Toxoplasma gondii Putative peptidase M16 family potein (TGGT1_236210) [S7W617]

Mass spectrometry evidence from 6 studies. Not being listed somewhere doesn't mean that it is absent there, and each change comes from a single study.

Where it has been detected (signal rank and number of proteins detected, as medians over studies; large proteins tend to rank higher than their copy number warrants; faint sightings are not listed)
tachyzoites  #220 of 4400 (3 studies, 180 to 270)
cultured cells  #180 of 2600 (1 study)

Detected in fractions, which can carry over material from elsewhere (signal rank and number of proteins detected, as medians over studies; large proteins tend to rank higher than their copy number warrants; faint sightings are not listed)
tachyzoites, cytoskeleton  #180 of 980 (1 study)

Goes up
Toxoplasma gondii infection vs uninfected — cultured human cells — quantified only in infected (n=6)